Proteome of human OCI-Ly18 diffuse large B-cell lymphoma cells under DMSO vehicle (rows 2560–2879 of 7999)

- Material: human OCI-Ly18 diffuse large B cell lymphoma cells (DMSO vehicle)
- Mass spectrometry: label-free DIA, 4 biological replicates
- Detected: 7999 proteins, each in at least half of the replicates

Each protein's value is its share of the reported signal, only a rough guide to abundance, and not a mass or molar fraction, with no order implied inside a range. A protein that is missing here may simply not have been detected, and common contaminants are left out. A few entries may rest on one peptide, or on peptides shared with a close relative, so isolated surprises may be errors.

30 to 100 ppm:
- AAR2
- AARS2
- ABCF3
- ACAA1
- ACSF3
- ACSL1
- ACY1
- ADD2
- ADISSP
- AFDN
- AGPS
- AHCTF1
- ANKRD40
- AP1S1
- APOBEC3G
- ARFIP1
- ARHGAP15
- ARID1A
- ARL14EP
- ARMC8
- ATG5
- ATM
- ATP6V1H
- ATXN2
- AUP1
- BLVRA
- C19orf53
- CARM1
- CASC3
- CBR1
- CCDC12
- CCDC18
- CCDC50
- CCNA2
- CCNK
- CD2BP2
- CD63
- CD70
- CDC123
- CERS2
- CHAF1B
- CHD2
- CHID1
- CHUK
- CKAP2
- CKMT1A
- CLASP2
- CLP1
- CMAS
- CNOT10
- CNPY3
- COMT
- COPE
- CPNE1
- CPSF2
- CTNNAL1
- CTPS2
- CTSD
- CWC27
- CWF19L2
- CYB5A
- CYP51A1
- DCUN1D1
- DDB2
- DDX10
- DDX50
- DHRS4
- DIP2B
- DNAAF10
- DNAAF5
- DNAJC10
- DNAJC13
- DPM1
- DYM
- EARS2
- ENOPH1
- ERO1A/ERO1B
- EXOSC9
- F11R
- FAH
- FANCD2
- FKBP2
- FLAD1
- FNTA
- FOXRED1
- GABPA
- GDI1
- GEMIN4
- GIGYF2
- GINS4
- GLYR1
- GMDS
- GNAI3
- GNS
- GOLGB1/PALS2
- GOSR1
- GPKOW
- GPX1
- GTF2E2
- GTPBP1
- GYS1/GYS2
- HDAC7
- HELZ
- HGH1
- HJURP
- HS2ST1
- HSPB1
- IL7R
- IQSEC1
- IRF2
- ITGB1
- KANK1
- KCTD12
- KTI12
- LARP4B
- LEMD3
- LRRC40
- LYPLAL1
- M6PR
- MAP1S
- MAP4K4/MINK1/TNIK
- MAPK14/MAPK12/MAPK8/…
- MBLAC2
- MED1
- MFF
- MIA3
- MIX23
- MLH1
- MME
- MOGS
- MORC2
- MPHOSPH8
- MRPL12
- MRPL17
- MRPL21
- MRPL23
- MRPL24
- MRPL30
- MRPL4
- MRPL46
- MRPS17
- MRPS2
- MRPS23
- MRTFB/MRTFA
- NAGK
- NCDN
- NCSTN
- NDUFA11
- NDUFS8
- NEMF
- NFATC2
- NIFK
- NKRF
- NMD3
- NOL9
- NOMO1/NOMO3/NOMO2
- NT5DC1
- NUB1
- NUCB1
- NUDCD3
- NUDT3
- NUF2
- OGFOD1
- ORC6
- PASK
- PBXIP1
- PCF11
- PCYT1A
- PDXDC1
- PELO
- PFN2
- PITHD1
- PLP2
- PLPBP
- PML
- POLD3
- POLR1D
- POLR1G
- POLR2D
- PPIL4
- PPM1B
- PRPSAP1
- PTGES2
- PTPN23
- PTPN9
- PYCARD
- PYCR2
- QTRT2
- RACGAP1
- RAD23A
- RBBP5
- RBM38/RBM24
- REL
- RHOG
- RIDA
- RIOK1
- RMC1
- RMI2
- RNF114
- RNF123
- RRP15
- RTF1
- SAAL1
- SAMD1
- SAP130
- SCAF8
- SCAMP1
- SCCPDH
- SDCBP
- SEC23IP
- SERPINB9
- SFXN2
- SH2D4A
- SHOC2
- SLC38A1
- SLFN11/SLFN13/SLFN5
- SMAD1/SMAD5
- SMARCA2
- SNTB2
- SPEN
- SPIN1
- SRP19
- SSBP2
- STK38
- SURF6
- SYNE2
- SYNE3
- TAOK3
- TBK1
- TFAP4
- THOC5
- TK1
- TNFAIP8
- TP53BP1
- TP53RK
- TPX2
- TRAPPC11
- TRAPPC13
- TRNT1
- TRRAP
- TSC2
- TTC9C
- UBA5
- UBA7
- UBE2G1
- UBE2R2
- UCK2/UCK1
- USP36
- USP9X
- VPS45
- VPS53
- WDR46
- WDR48
- XRCC1
- ZAP70
- ZC3H7A
- ZNF107/ZNF808/ZNF100/…
- ZNF324/ZNF324B
- ZNF608
- ZNF622

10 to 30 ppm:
- ABR
- ADD1
- ALOX5
- APPL1
- ARL2BP
- BARD1
- BCAT2
- BCL7A
- BPTF
- CAMK4/RIPK2
- CCND3
- CD2AP
- CDC45
- CLPTM1L
- CNOT3
- COPS8
- ELP6
- ERAL1
- EZH2/EZH1
- GHITM
- GPCPD1
- GTF2A2
- HMGCL/HMGCLL1
- LTV1
- MACF1
- MEPCE
- MRPL2
- MTA3
- MTIF2
- MYEF2
- NDUFB6
- NFS1
- NSUN4
- PCYOX1
- PHYH
- PIGT
- PPIP5K2/PPIP5K1
- PPM1A
- PRCP
- PRIM2
- PSMD5
- RICTOR
- RIOX2
- RPP25L
- SEPHS1
- SH2B1
- SLC35A1
- SMYD5
- SSU72
- STT3B
- TOMM22
- TUT1
- UQCRH
- USP24
- VARS2
- VLDLR
- VPREB1
- VPS13A
- XPO4
- YEATS4